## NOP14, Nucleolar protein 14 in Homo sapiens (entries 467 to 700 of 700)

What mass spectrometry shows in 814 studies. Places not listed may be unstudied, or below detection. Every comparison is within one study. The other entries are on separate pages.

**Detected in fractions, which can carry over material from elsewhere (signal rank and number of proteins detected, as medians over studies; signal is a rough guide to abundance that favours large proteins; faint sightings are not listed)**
- RPE1 cells, chromatin	#330 of 4600 (1 study)
- HEK293 cells, chromatin	#340 of 4500 (1 study)
- HEK293 cells, polysome fractions 11-20	#290 of 2300 (1 study)
- pancreatic cancer cell lines, nucleus	#330 of 2800 (1 study)
- HEK293T cells, microsomes	#550 of 6400 (1 study)
- KBM-7 cells, chromatin	#400 of 3200 (1 study)
- HEK293 cells, Sarkosyl-soluble fraction	#500 of 3300 (1 study)
- HEK293 cells, polysome fractions 9-10	#500 of 2900 (1 study)
- fibroblasts, nucleus (Homo sapiens with Murine respirovirus)	#930 of 6600 (1 study)
- fibroblasts, nucleus	#930 of 6600 (1 study)
- naive pluripotent stem cells, chromatin	#940 of 5600 (1 study)
- U2OS cells, chromatin	#780 of 3600 (2 studies, 400 to 1200)
- HEK293 cells, nucleoplasm	#780 of 3400 (1 study)
- Huh7 cells, cytoplasm	#1000 of 5700 (1 study)
- iPSC-derived cardiac fibroblast matrix, decellularized extracellular matrix	#1100 of 5700 (1 study)
- HCT116 cells, nucleus	#810 of 3100 (4 studies, 460 to 1200)
- U2OS cells, microtubule-enriched residue	#780 of 2800 (1 study)
- foreskin fibroblasts, nucleus	#1000 of 4500 (1 study)
- SU-DHL-5 cells, chromatin	#940 of 3400 (1 study)
- neuroblastoma xenograft, plasma membrane	#1000 of 4000 (1 study)
- K562 cells, lysosomes	#1100 of 3700 (1 study)
- HEK293F cells, nucleus	#1300 of 5100 (1 study)

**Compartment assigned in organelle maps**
- nucleus	U2OS cells, NCI-H1568 cells, NCI-H1975 cells, NCI-H727 cells, Flp-In 293 cells, iNeurons, CFBE41o- cells
- nucleolus	HEK293 cells, THP-1 cells, HCT116 cells

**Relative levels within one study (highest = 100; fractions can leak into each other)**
- CAL-51 cells 100, BT-20 cells 70, SUM149PT cells 67, HCC38 cells 64, down to HCC1419 cells 53
- SIG-M5 cells 100, PLB-985 cells 100, Kasumi-1 cells 89, U-937 cells 87, down to SET-2 cells 43
- SK-MEL-1 cells 100, A375 cells 91, G-361 cells 66, SH-4 cells 60, down to RPMI-7951 cells 50
- KYSE-270 cells 100, SU.86.86 cells 74, TT cells 28, COR-L24 cells 10
- induced pluripotent stem cells 100, iPSC-derived endothelial cells 17, HUVEC 15
- HEK293T cells 100, HCT116 cells 94, U2OS cells 62, RPE1 cells 54
- HepG2 cells 100, HLF cells 81, HLE cells 72, HuH-6 cells 72, down to SNU-387 cells 28
- K562 cells 100, Jurkat cells 95, BLM cells 83, A431 cells 71, down to MCF7 cells 49
- MIA PaCa-2 cells 100, PANC-1 cells 61, HPAC cells 42, SW1990 cells 32, down to AsPC-1 cells 17
- HepG2 cells 100, HLF cells 81, HLE cells 72, Huh-6 cells 72, down to SNU-387 cells 28
- astrocytes 100, GIN28 cells 92, GIN8 cells 64, GIN31 cells 40
- ES-2 cells 100, A2780 cells 82, IGROV1 cells 70, OVSAHO cells 64, down to SK-OV-3 cells 42
- fractions of neural stem cells: nucleus 100, whole 41, cytosol 38
- fractions of HEK293T cells: microsomes 100, whole 58, REEP5-positive ER membrane vesicles 43
- fractions of HEK293T cells: microsomes 100, SEC61b-positive ER membrane vesicles 54, whole 51

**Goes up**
- EBV infection (2 days) vs uninfected [primary B cells isolated from human peripheral blood and cultured]: 1.9-fold (n=3)
- EBV infection (4 days) vs uninfected [primary B cells isolated from human peripheral blood and cultured]: 2-fold (n=3)
- EBV infection (7 days) vs uninfected [primary B cells isolated from human peripheral blood and cultured]: 1.8-fold (n=3)
- EBV infection (14 days) vs uninfected [primary B cells isolated from human peripheral blood and cultured]: 1.5-fold (n=3)
- EBV infection (28 days) vs uninfected [primary B cells isolated from human peripheral blood and cultured]: 1.4-fold (n=3)
- colorectal cancer tumor vs adjacent normal tissue [colon tissue from colorectal cancer patients]: 2.1-fold (n=45)
- invasive carcinoma vs FOXJ1-negative epithelium [laser-microdissected epithelial cells from human fallopian tube lesions and high-grade serous carcinoma]: 1.5-fold (n=6)
- heat shock vs control [crude chromatin fraction of human HEK293 cells]: 1.6-fold (n=3)
- HCMV infection (72 h) vs mock, in wild-type cells [human HFF-1 foreskin fibroblasts]: 1.7-fold (n=4)
- HCMV infection (72 h) vs mock, in ZAP knockout cells [human HFF-1 foreskin fibroblasts]: 1.9-fold (n=4)
- narciclasine (24 h) vs DMSO [human HMC3 microglial cells]: 1.6-fold (n=3)
- 50 µM mitragynine (24 h) vs DMSO vehicle [human HT-29 colorectal adenocarcinoma cells]: 1.7-fold (n=5)
- iPSC 201B7 vs parental dermal fibroblasts [human induced pluripotent stem cells 201B7 vs human dermal fibroblasts HDF1388 in culture]: 2.2-fold (n=3)
- passage 0 vs day 17 of differentiation [human induced pluripotent stem cells differentiated into keratinocytes in culture]: 1.6-fold (n=5)
- chronic BRAF-inhibitor resistant vs parental, both DMSO-treated [human K029A melanoma cells]: 1.5-fold (n=3)
- 10-fold excess cysteine vs complete medium (24 h) [human K562 cells]: 2-fold (n=4)
- TGF-β1 (72 h) vs untreated [culture medium of human kidney PDGFRβ+ mesenchymal cells]: 1.5-fold (n=3)
- stimulation (anti-CD3/CD28, IL-12, IL-18, 18 h) vs IL-2 only [IL-2 expanded human MAIT cells isolated from blood and cultured]: 1.9-fold (n=4)
- CPYPP (10 µM, 24 h) vs untreated [human MDA-MB-435 cells]: 1.5-fold (n=2)
- PRLX-93936 (500 nM, 10 h) vs DMSO [human PANC-1 pancreatic cancer cells]: 1.5-fold (n=3)
- signet ring carcinoma cells vs non-cancerous epithelial cells [laser-microdissected cells from formalin-fixed prostate tissue of a patient with signet ring cell carcinoma]: 2.9-fold (n=3)
- 12 h after enzymatic dissociation vs undissociated monolayer [human induced pluripotent stem cell-derived retinal pigment epithelium monolayers]: 1.5-fold (n=3)
- 48 h after enzymatic dissociation vs undissociated monolayer [human induced pluripotent stem cell-derived retinal pigment epithelium monolayers]: 1.6-fold (n=3)
- H2O2 (60 min) vs untreated [chromatin fraction of human U2OS cells]: 1.7-fold (n=4)
- TBXT-inhibiting DARPin D4 vs control DARPin E3_5, both with non-targeting sgRNA [human UM-Chor1 chordoma cells expressing Cas9]: 1.6-fold (n=3)

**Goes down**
- PeS-9 (4 µM, 48 h) vs DMSO vehicle [human 22Rv1 prostate cancer cells]: 1.6-fold (n=3)
- osteogenic induction for 14 days vs growth medium (day 0), mock control cells [human ASC/TERT1 adipose-derived mesenchymal stem cells carrying an empty vector]: 1.7-fold (n=3)
- osteogenic induction for 14 days vs growth medium (day 0), control shRNA cells [human ASC/TERT1 adipose-derived mesenchymal stem cells carrying a control shRNA vector]: 1.6-fold (n=3)
- 24 h after induction vs uninduced, both DMSO vehicle [chromatin fraction of human BLaER1 cells]: 2.3-fold (n=3)
- tazemetostat vs DMSO, wild-type HIV-1 infection [human CD4+ T cells infected in vitro with wild-type HIV-1]: 1.6-fold (n=6)
- day 43 vs day 0 of differentiation [human cerebral organoids derived from stem cells]: 2.1-fold (n=4)
- day 70 vs day 0 of differentiation [human cerebral organoids derived from stem cells]: 2.3-fold (n=4)
- day 120 vs day 0 of differentiation [human cerebral organoids derived from stem cells]: 2.4-fold (n=4)
- differentiated cells vs stem cells [differentiated epithelial cells of human colon organoids grown in vitro vs stem cells of human colon organoids grown in vitro]: 1.5-fold (n=3)
- cortical organoids (IDMA medium) vs undifferentiated iPSCs [10-week cortical organoids differentiated from human induced pluripotent stem cells vs human induced pluripotent stem cells (UCLiOO017-A-1 line)]: 16-fold (n=3)
- STM METTL3 inhibitor vs DMSO [cultured human cells]: 1.4-fold (n=4)
- 14 days of differentiation (PBS) vs undifferentiated [human neural stem cells differentiated in culture for 14 days vs human neural stem cells in culture]: 1.6-fold (n=3)
- embryoid body differentiation vs undifferentiated stem cells [embryoid bodies differentiated from human HS980 embryonic stem cells vs human HS980 embryonic stem cells]: 1.3-fold (n=3)
- polychromatophilic stage vs late basophilic stage [FACS-sorted erythroid cells from in vitro differentiation of human CD34+ hematopoietic stem and progenitor cells]: 1.6-fold (n=4)
- orthochromatic stage vs polychromatophilic stage [FACS-sorted erythroid cells from in vitro differentiation of human CD34+ hematopoietic stem and progenitor cells]: 2.8-fold (n=4)
- Barrett's esophagus vs normal esophagus [esophageal biopsies from humans]: 7.4-fold (n=5)
- YRDC knockdown vs control knockdown, both in high threonine medium [human GSC456 glioblastoma stem cells]: 1.3-fold (n=4)
- gefitinib-resistant HCC827/GR vs parental HCC827 [human HCC827 lung adenocarcinoma cells]: 2.4-fold (n=3)
- TGFB1 (10 ng/mL, 48 h) vs untreated [human HCCLM3 hepatocellular carcinoma cells]: 1.5-fold (n=3)
- CSC-enriched spheroids in serum-free 3D culture vs adherent parental cells in serum-containing medium [human HCT116 colorectal cancer cells]: 3.7-fold (n=3)
- Httex1 72Q vs Httex1 16Q [urea-soluble insoluble fraction of human HEK293 cells transfected with huntingtin exon 1 constructs]: 2.6-fold (n=3)
- chronic heat stress 39 °C for 4 days vs 37 °C, wild type [human HEK293T cells]: 1.7-fold (n=3)
- chronic heat stress 39 °C for 4 days vs 37 °C, Hsp90α knockout [human HEK293T cells]: 2.4-fold (n=3)
- chronic heat stress 39 °C for 4 days vs 37 °C, Hsp90β knockout [human HEK293T cells]: 2.1-fold (n=3)
- cysteine-free medium vs complete medium (24 h) [human HEK293T cells]: 2-fold (n=4)
- MG132 vs DMSO in cysteine-free medium [human HEK293T cells]: 1.6-fold (n=4)
- 14 days on 2D polystyrene vs day 0 [CD34-positive hematopoietic stem cells from mobilized peripheral blood of healthy donors, expanded in vitro]: 1.7-fold (n=4)
- 14 days on 3D PDMS scaffolds vs day 0 [CD34-positive hematopoietic stem cells from mobilized peripheral blood of healthy donors, expanded in vitro]: 2.4-fold (n=4)
- MVA infection with cytosine arabinoside (18 h) vs mock-infected [human HFFF-TERT telomerase-immortalised foreskin fibroblasts]: 1.3-fold (n=2)
- sodium butyrate (0.5 mM, 5 days) vs undifferentiated [human HL-60 clone 15 cells]: 1.8-fold (n=4)
- sodium butyrate plus IL-5 (5 days) vs undifferentiated [human HL-60 clone 15 cells]: 1.8-fold (n=4)
- miR-940 overexpression vs control pre-miR transfection [human HT-1080 fibrosarcoma cells]: 1.8-fold (n=4)
- day 7 vs day 0 of differentiation [human imBMEP-A immortalized bone marrow erythroid progenitor cells]: 8.7-fold (n=8)
- DMAG-17 (3 days) vs untreated [proliferative early-passage human IMR90 lung fibroblasts]: 1.6-fold (n=3)
- induced hepatocytes vs iPSCs, both control [induced hepatocytes differentiated from human iPSCs in culture vs human induced pluripotent stem cells]: 1.7-fold (n=5)
- Ngn2-induced neurons (18 days) vs hiPSCs [human hiPSC-derived Ngn2-induced neurons vs human hiPSCs]: 4.7-fold (n=2)
- day 1 vs day 0 of neuronal differentiation [H9 human embryonic stem cells differentiating into induced neurons by NGN2 induction]: 1.3-fold (n=2)
- day 2 vs day 0 of neuronal differentiation [H9 human embryonic stem cells differentiating into induced neurons by NGN2 induction]: 1.7-fold (n=2)
- day 4 vs day 0 of neuronal differentiation [H9 human embryonic stem cells differentiating into induced neurons by NGN2 induction]: 1.8-fold (n=2)
- day 6 vs day 0 of neuronal differentiation [H9 human embryonic stem cells differentiating into induced neurons by NGN2 induction]: 2-fold (n=2); this study has 3 more such comparisons
- day 7 of neuronal induction vs undifferentiated iPSCs [human iPSC-derived cells carrying doxycycline-inducible NGN2, cultured feeder-free]: 3.6-fold (n=3)
- day 14 of neuronal induction vs undifferentiated iPSCs [human iPSC-derived cells carrying doxycycline-inducible NGN2, cultured feeder-free]: 3.7-fold (n=3)
- iPSC-derived endothelial cells (day 21) vs undifferentiated iPSCs [human iPSC-derived endothelial cells vs human induced pluripotent stem cells]: 4.2-fold (n=3)
- day 17 of differentiation vs day 0 [human induced pluripotent stem cells differentiated into keratinocytes in culture]: 3-fold (n=5)
- day 7 of neuronal differentiation vs undifferentiated iPSCs [human KOLF2.1J iPSCs differentiated into neurons in culture]: 2.7-fold (n=5)
- day 10 of neuronal differentiation vs undifferentiated iPSCs [human KOLF2.1J iPSCs differentiated into neurons in culture]: 4.2-fold (n=5)
- day 14 of neuronal differentiation vs undifferentiated iPSCs [human KOLF2.1J iPSCs differentiated into neurons in culture]: 5.2-fold (n=5)
- day 21 of neuronal differentiation vs undifferentiated iPSCs [human KOLF2.1J iPSCs differentiated into neurons in culture]: 5.9-fold (n=5)
- day 28 of neuronal differentiation vs undifferentiated iPSCs [human KOLF2.1J iPSCs differentiated into neurons in culture]: 6.6-fold (n=5)
- apical-out suspension culture vs Matrigel culture, both in differentiation medium for 6 days [human jejunal enteroids derived from adult stem cells]: 12-fold (n=4)
- heat shock (0 h recovery) vs mock shock [NP-40-soluble proteins of human K562 cells]: 1.9-fold (n=3)
- heat shock (1 h recovery) vs mock shock [NP-40-soluble proteins of human K562 cells]: 1.7-fold (n=3)
- heat shock (2 h recovery) vs mock shock [NP-40-soluble proteins of human K562 cells]: 1.8-fold (n=3)
- heat shock (3 h recovery) vs mock shock [NP-40-soluble proteins of human K562 cells]: 1.7-fold (n=3)
- ATP6V1E1 knockdown vs non-targeting control [lysosomes isolated by Lyso-IP from human K562 CRISPRi cells (total lysosomal extract)]: 3.7-fold (n=3)
- 10 nM R1881 vs ethanol vehicle [human LNCaP cells grown in charcoal-stripped serum medium]: 1.8-fold (n=3)
- day 15 of differentiation vs day 0, wild type [human LUHMES cells differentiated towards neurons in culture]: 4.2-fold (n=3)
- TGF-β1 (10 days) vs untreated [human MCF10A cells]: 1.8-fold (n=2)
- 3T3-L1A-derived extracellular vesicles (2 µg/ml, 48 h) vs untreated [human MCF-7 breast cancer cells]: 1.7-fold (n=9)
- cisplatin-resistant vs cisplatin-sensitive [human MDA-MB-231 triple-negative breast cancer cells]: 1.7-fold (n=3)
- palbociclib (7 days) vs DMSO, in serum-containing medium [human MDA-MB-231 breast cancer cells]: 2.6-fold (n=2)
- palbociclib (7 days) vs DMSO, serum-free medium for the last 24 h [human MDA-MB-231 breast cancer cells]: 2.1-fold (n=3)
- actinomycin D (18 h) vs untreated [human MDA-MB-231 breast cancer cells]: 2.2-fold (n=5)
- BMH-21 (18 h) vs untreated [human MDA-MB-231 breast cancer cells]: 2.3-fold (n=5)
- 100 nM crenolanib vs DMSO control [human MOLM-14 acute myeloid leukemia cells]: 1.3-fold (n=3)
- wheldone (1 µM, 24 h) vs DMSO [human OV231 ovarian cancer cells]: 1.6-fold (n=3)
- RMC-7977 (168 h) vs DMSO [human PANC-1 pancreatic cancer cells]: 1.7-fold (n=3)
- 5 uM brequinar (24 h) vs DMSO [human PaTu-8902 pancreatic cancer cells]: 1.8-fold (n=3)
- 500 nM brequinar (7 days) vs DMSO [human PaTu-8902 pancreatic cancer cells]: 2-fold (n=3)
- 5 uM brequinar (7 days) vs DMSO [human PaTu-8902 pancreatic cancer cells]: 4-fold (n=3)
- 5 uM brequinar (24 h) vs DMSO [human PaTu-8988T pancreatic cancer cells]: 2.1-fold (n=3)
- day 3 vs day 0 of neuronal induction, 2D culture [human ReNcell neural stem cells differentiated into neurons]: 2.1-fold (n=2)
- day 8 vs day 0 of neuronal induction, 2D culture [human ReNcell neural stem cells differentiated into neurons]: 2.7-fold (n=2)
- day 18 vs day 0 of neuronal induction, 2D culture [human ReNcell neural stem cells differentiated into neurons]: 2.7-fold (n=2)
- day 3 vs day 0 of neuronal induction, 3D culture [human ReNcell neural stem cells differentiated into neurons]: 2-fold (n=2); this study has 2 more such comparisons
- palbociclib 6 days vs 2 days [human RPE1 cells arrested in G1 with palbociclib]: 1.3-fold (n=3)
- palbociclib alone (enlarged) vs palbociclib plus Torin1 for 6 days [human RPE1 cells arrested in G1 with palbociclib]: 1.4-fold (n=3)
- 6 h recovery vs no recovery after 1.75 mM formaldehyde, wild type [DNA-cross-linked proteins purified (PxP) from human RPE1 cells]: 4.1-fold (n=3)
- CTCF degradation by IAA (48 h) vs untreated [human SEM B-cell acute lymphoblastic leukemia cells carrying an auxin-inducible degron on CTCF]: 1.4-fold (n=3)
- differentiated vs undifferentiated, wild type [human SH-SY5Y neuroblastoma cells]: 2.3-fold (n=3)
- FT671 vs DMSO, undifferentiated [human SH-SY5Y neuroblastoma cells]: 2.1-fold (n=3)
- retinoic acid in 3% FBS for 6 days vs undifferentiated [human SH-SY5Y neuroblastoma cells]: 1.8-fold (n=3)
- retinoic acid then retinoic acid plus TPA in 3% FBS for 6 days vs undifferentiated [human SH-SY5Y neuroblastoma cells]: 1.8-fold (n=3)
- 8 days vs 0 min of differentiation [human pluripotent stem cells differentiating into cerebral organoids]: 1.6-fold (n=4)
- MVA infection (12 h) vs mock-infected (12 h) [PMA-differentiated human THP-1 macrophages]: 1.7-fold (n=2)
- MVA infection with cytosine arabinoside (12 h) vs mock-infected (12 h) [PMA-differentiated human THP-1 macrophages]: 1.6-fold (n=2)
- PMA-differentiated M0 macrophages vs undifferentiated THP-1 monocytes [PMA-differentiated human THP-1 macrophages vs human THP-1 cells]: 2.7-fold (n=3)
- DON vs untreated [human U1 promonocytic cells latently infected with HIV-1]: 1.8-fold (n=3)
- DON plus prostratin vs untreated [human U1 promonocytic cells latently infected with HIV-1]: 1.8-fold (n=3)
- DON vs untreated [human U937 promonocytic cells]: 1.7-fold (n=3)
- DON plus prostratin vs untreated [human U937 promonocytic cells]: 1.9-fold (n=3)
- aging vs control [human WI-38 fibroblast cells]: 2-fold

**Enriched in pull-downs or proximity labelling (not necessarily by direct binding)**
- KRAS G12V PhastID pull-down vs no-bait control [PhastID proximity-labeling streptavidin pull-downs from human A549 cells]: quantified only in KRAS G12V bait (n=3)
- GFP-ELOF1 pull-down vs GFP alone, untreated [GFP pull-downs from chromatin-enriched fractions of human cells]: quantified only in ELOF1 (n=4)
- GFP-ELOF1 pull-down vs GFP alone, after UV [GFP pull-downs from chromatin-enriched fractions of human cells]: quantified only in ELOF1 UV (n=4)
- mutant GFP-ELOF1 pull-down vs GFP alone, untreated [GFP pull-downs from chromatin-enriched fractions of human cells]: quantified only in ELOF1 mutant (n=4)
- mutant GFP-ELOF1 pull-down vs GFP alone, after UV [GFP pull-downs from chromatin-enriched fractions of human cells]: quantified only in ELOF1 mutant UV (n=4)
- AMANZI G RNA pull-down vs sense control RNA pull-down [RNA pull-downs from nuclear extract of human cultured cells]: 2.4-fold (n=3)
- 45S rRNA FISH+ labeling vs control [streptavidin pull-downs of biotinylated proteins from fixed human cultured cells]: 9.1-fold (n=3)
- PHB2-BirA*-Flag pull-down vs BirA*-Flag alone [streptavidin pull-downs from human cultured cells expressing BirA*-Flag fusions]: 3.4-fold (n=3)
- BirA*-ARGLU1 pull-down vs BirA* alone, both vehicle-treated [BioID streptavidin pull-downs of BirA*-ARGLU1 from human Flp-In T-REx 293 cells vs streptavidin pull-downs of BirA* control from human Flp-In T-REx 293 cells]: 62-fold (n=2)
- BirA*-ALKBH5 pull-down vs BirA* alone [streptavidin BioID pull-downs from human HEK293 T-REx Flp-In cells]: 2.3-fold (n=3)
- BirA-ADAR1 p110 vs BirA-GFP, both poly(I:C) treated [BioID proximity-labeling pull-downs from human Flp-In T-REx 293 cells]: quantified only in p110 poly(I:C) (n=3)
- SRBD1-HA pull-down vs parental cells without HA tag [anti-HA pull-downs from formaldehyde-crosslinked human HAP1 cells]: 3.9-fold (n=4)
- DDX5 IP vs IgG IP, mock-infected [anti-DDX5 immunoprecipitates from human HCT116 cells]: quantified only in Mock DDX5 (n=2)
- DDX5 IP vs IgG IP, SINV-infected [anti-DDX5 immunoprecipitates from human HCT116 cells]: quantified only in SINV DDX5 (n=3)
- UTP4-GFP pull-down vs control [anti-GFP pull-downs from human HCT116 cells]: 4.6-fold (n=3)
- PTBP1 decoy oligonucleotide pull-down vs scrambled oligonucleotide pull-down [biotinylated RNA oligonucleotide pull-downs from nuclear extract of human HEK293 cells]: 2.6-fold (n=3)
- wild-type FUBI-eS30-StHA pull-down vs HASt-GFP pull-down [StrepTactin pull-downs from human HEK293 Flp-In T-REx cells]: quantified only in FUBI-eS30 WT (n=3)
- G73,74A FUBI-eS30-StHA pull-down vs HASt-GFP pull-down [StrepTactin pull-downs from human HEK293 Flp-In T-REx cells]: quantified only in G73,74A mutant (n=3)
- G74V FUBI-eS30-StHA pull-down vs HASt-GFP pull-down [StrepTactin pull-downs from human HEK293 Flp-In T-REx cells]: quantified only in G74V mutant (n=3)
- full-length RNPS1-UltraID vs NLS-UltraID control [streptavidin pull-downs of biotinylated proteins from human HEK293 Flp-In T-REx cells expressing Myc-UltraID constructs]: 86-fold (n=4)
- EHMT2-BirA*Flag pull-down vs BirA*Flag alone [streptavidin pull-downs from human HEK293 cells]: 8.1-fold (n=3)
- tLT330-BirA*Flag pull-down vs BirA*Flag alone [streptavidin pull-downs from human HEK293 cells]: 4.7-fold (n=3)
- eGFP-FAN1 pull-down vs parental cells without GFP-FAN1 [GFP-Trap pull-downs from nuclear-enriched extracts of human HEK293 Flp-In T-REx cells]: 4.5-fold (n=4)
- Flag-GNL3 pull-down vs Flag vector control pull-down [anti-Flag pull-downs from human HEK293 cells stably expressing Flag vector or Flag-GNL3]: 5.2-fold (n=3)
- anti-CCT3 IP vs mock IgG IP, nuclear fraction [pull-downs from the nuclear fraction of DSP-crosslinked human HEK293-F cells]: quantified only in nucleus CCT3 (n=4)
- wild-type eGFP-FUS co-IP vs FLAG-eGFP control co-IP [anti-GFP co-IPs from human HEK293T cells expressing eGFP-tagged proteins]: quantified only in WT FUS (n=3)
- P525L eGFP-FUS co-IP vs FLAG-eGFP control co-IP [anti-GFP co-IPs from human HEK293T cells expressing eGFP-tagged proteins]: quantified only in P525L FUS (n=3)
- DDX21 wild-type BioID vs GFP BioID control [BioID proximity-labeling samples from human HEK293T cells]: 2.5-fold (n=3)
- ZBTB11-GFP pull-down vs GFP alone [anti-GFP chromatin pull-downs from human HEK293T cells with doxycycline-induced GFP-tagged protein]: quantified only in ZBTB11-GFP (n=2)
- ZBTB7A-GFP pull-down vs GFP alone [anti-GFP chromatin pull-downs from human HEK293T cells with doxycycline-induced GFP-tagged protein]: quantified only in ZBTB7A-GFP (n=2)
- TurboID-FOXQ1 pull-down vs TurboID alone [streptavidin pull-downs from human HEK293T cells expressing TurboID, treated with biotin]: 4.6-fold (n=4)
- CEP70 CC1-2 fragment pull-down vs RAF1 control pull-down [anti-FLAG pull-downs from human HEK293T cells transfected with N-terminal Strep-Flag-tagged constructs]: quantified only in CEP70 CC1-2 (n=6)
- BioID2-LRRK2 pull-down vs BioID2 tag alone [BioID2 streptavidin pull-downs from human HEK293T cells]: 3.6-fold (n=9)
- K1 anti-dsRNA antibody pull-down vs control, after RNase T1 treatment [anti-dsRNA antibody pull-downs from RNase T1-treated human HEK293T cell lysate]: quantified only in K1 antibody (n=4)
- oligo-pS94-NME1 bait vs unphosphorylated NME1 bait [NME1 pull-downs from human HEK293T cell lysate]: 2.3-fold (n=4, technical repeats)
- FLAG-BAD pull-down vs empty vector pull-down [anti-FLAG pull-downs from human HKE3 colon cancer cells]: 2.2-fold (n=6)
- MBD3-3xFLAG pull-down vs untagged control pull-down [anti-FLAG pull-downs from nuclear extract of human induced pluripotent stem cells]: quantified only in MBD3-FLAG (n=3)
- anti-NOP14 pull-down vs isotype IgG control, DMSO-treated cells [antibody pull-downs from DSSO-crosslinked human Jurkat cells]: quantified only in NOP14 Ab, DMSO (n=4)
- anti-NOP14 pull-down vs isotype IgG control, cells treated with 10 nM vioprolide A [antibody pull-downs from DSSO-crosslinked human Jurkat cells]: quantified only in NOP14 Ab, VioA (n=4)
- MYB ChIP vs IgG ChIP, both DMSO-treated [ChIP pull-downs of crosslinked chromatin from human Jurkat cells]: 6.6-fold (n=4)
- TurboID-TRIM52 pull-down vs TurboID-EGFP pull-down, both untreated [streptavidin pull-downs of biotinylated proteins from human RKO cells expressing TurboID-TRIM52 vs streptavidin pull-downs of biotinylated proteins from human RKO cells expressing TurboID-EGFP]: 4.1-fold (n=3)
- TurboID-TRIM52 pull-down vs TurboID-EGFP pull-down, both with epoxomicin [streptavidin pull-downs of biotinylated proteins from human RKO cells expressing TurboID-TRIM52 vs streptavidin pull-downs of biotinylated proteins from human RKO cells expressing TurboID-EGFP]: 3.1-fold (n=3)
- SMANTIS pulldown in NTC cells vs SMANTIS knockout cells [SMANTIS antisense-oligonucleotide pull-downs from UV-crosslinked human THP-1 monocytic cells]: quantified only in NTC (n=4)
- YFP-PML pull-down vs wild-type control pull-down, both untreated [anti-GFP nanobody pull-downs from nuclear extracts of human U2OS cells]: 2.8-fold (n=4)

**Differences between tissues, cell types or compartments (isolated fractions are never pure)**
- CAF secretome vs colorectal cancer cell secretome [Homo sapiens culture medium]: 1.7-fold lower (n=9)
- nucleus vs cytosol, resting cells [Homo sapiens CD4+ T cells]: 7-fold higher (n=3)
- nucleus vs cytoplasm in mock-infected cells [Homo sapiens cultured cells]: 42-fold higher (n=4)
- fibroblasts vs iPSCs [Homo sapiens]: 1.6-fold lower (n=3)
- foreskin fibroblasts vs HS980 embryonic stem cells [Homo sapiens]: 1.3-fold lower (n=3)
- nuclear vs cytoplasmic fraction, mock-infected [Homo sapiens foreskin fibroblasts]: quantified only in Nucleus mock (n=3)
- microsomes vs cell lysate [human HEK293T cells expressing cleavable epitope-tagged REEP5]: 1.7-fold higher (n=3)
- microsomes vs cell lysate [human HEK293T cells expressing cleavable epitope-tagged SEC61b]: 1.9-fold higher (n=3)
- HT-29 cells vs iPSCs [Homo sapiens]: 1.4-fold higher (n=3)
- Huh-7 Lunet hepatoma cells vs HEK293 cells [Homo sapiens]: 2.3-fold lower (n=4)
- HUVECs vs iPSCs [Homo sapiens]: 4.4-fold lower (n=3)
- nucleus vs whole cell input [human neural stem cells]: 2.4-fold higher (n=4)
- nucleus vs cytosol [human neural stem cells]: 2.6-fold higher (n=4)
- RKO cells vs iPSCs [Homo sapiens]: 1.5-fold higher (n=3)
- SCC-25 cells vs HSC-6 cells [Homo sapiens]: 1.8-fold lower (n=3)

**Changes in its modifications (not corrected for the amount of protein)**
- K334 acetylation (P78316): MS-275 (3 µM, 24 h) vs untreated [human HAP1 cells]: 1.6-fold lower (n=3)
- K757 acetylation (P78316): HDAC3 knockout with catalytically inactive HDAC3 vs wild type [human HAP1 cells]: 1.4-fold higher (n=3)
- S146 phosphorylation (P78316): cisplatin for 24 h vs untreated, V5-CT45 cells [human OVCAR5 ovarian cancer cells]: 2.7-fold higher (n=4)
- S146 phosphorylation (P78316): LB-100 (4 µM, 12 h) vs untreated [human SW-480 colorectal adenocarcinoma cells]: 2.5-fold lower (n=4)
- S148 phosphorylation (P78316): cisplatin for 24 h vs untreated, V5-CT45 cells [human OVCAR5 ovarian cancer cells]: 2.7-fold higher (n=4)
- S349 phosphorylation (P78316): SARS-CoV-2 infection (24 h) vs mock [human A549-ACE2 cells]: 1.8-fold lower (n=3)
- S349 phosphorylation (P78316): orthochromatic stage vs polychromatophilic stage [FACS-sorted erythroid cells from in vitro differentiation of human CD34+ hematopoietic stem and progenitor cells]: 2.3-fold lower (n=4)
- S96 phosphorylation (P78316): MRTX1257 (24 h) vs DMSO [human NCI-H358 lung cancer cells]: 1.8-fold lower (n=4)
- S96 phosphorylation (P78316): MRTX1257 (24 h) vs DMSO [human MIA PaCa-2 pancreatic cancer cells]: 1.7-fold lower (n=4)
- S96 phosphorylation (P78316): 18 nM carfilzomib (24 h) vs DMSO [human MM.1S multiple myeloma cells]: 4.2-fold lower (n=3)
- S96 phosphorylation (P78316): cisplatin for 24 h vs untreated, V5 control cells [human OVCAR5 ovarian cancer cells]: 2-fold lower (n=4)
- S96 phosphorylation (P78316): vvDD-IL2 vaccinia virus infection vs mock [human PANC-1 pancreatic carcinoma cells]: 1.4-fold lower (n=4)
- S96 phosphorylation (P78316): USP7 inhibitor (4 h) vs untreated [human retinal pigment epithelial cells]: 1.6-fold lower (n=2)
- S96 phosphorylation (P78316): DYRK1A(WT)-SFB overexpression vs parental [human RPE-1 retinal pigment epithelial cells]: 1.7-fold lower (n=4)
- S96 phosphorylation (P78316): kinase-dead DYRK1A(K188R)-SFB vs wild-type DYRK1A-SFB overexpression [human RPE-1 retinal pigment epithelial cells]: 1.5-fold higher (n=4)
- S96 phosphorylation (P78316): 4 days vs 0 min of differentiation [human pluripotent stem cells differentiating into cerebral organoids]: 1.6-fold lower (n=4)
- S96 phosphorylation (P78316): 8 days vs 0 min of differentiation [human pluripotent stem cells differentiating into cerebral organoids]: 2-fold lower (n=4)
- S96 phosphorylation (P78316): LB-100 (4 µM, 12 h) vs untreated [human SW-480 colorectal adenocarcinoma cells]: 1.7-fold lower (n=4)
- S96 phosphorylation (P78316): 10 µM ALGERNON (72 h) vs untreated [human U251 glioblastoma cells]: 1.9-fold higher (n=4)